RH39096p (CtsK2), Drosophila melanogaster [A1ZAU4]

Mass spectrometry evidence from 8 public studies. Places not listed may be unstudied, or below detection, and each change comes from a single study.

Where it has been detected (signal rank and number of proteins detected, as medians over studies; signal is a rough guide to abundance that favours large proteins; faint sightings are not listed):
• female reproductive tract	rank 57 of 1700 (1 study)
• male accessory gland	rank 100 of 1500 (1 study)
• prepupa	rank 220 of 6900 (1 study)
• larva	rank 440 of 5100 (2 studies, 420 to 470)
• whole body	rank 420 of 4300 (2 studies, 260 to 570)
• head	rank 830 of 5100 (2 studies, 710 to 950)
• testis	rank 1000 of 5700 (1 study)

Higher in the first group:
• POLγ exonuclease-deficient mtDNA mutator vs tamas wild-type control, in fat body of third instar Drosophila melanogaster larvae: 7.1× (n=4)
• salm knockdown vs wild type, in indirect flight muscles of adult Drosophila melanogaster: 2.3× (n=2)

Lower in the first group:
• Lsp2 knockdown vs control, in Drosophila melanogaster prepupae: 1.5× (n=6)

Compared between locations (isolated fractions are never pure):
• jump muscle vs flight muscle, in Drosophila melanogaster: 1.9× higher (n=2)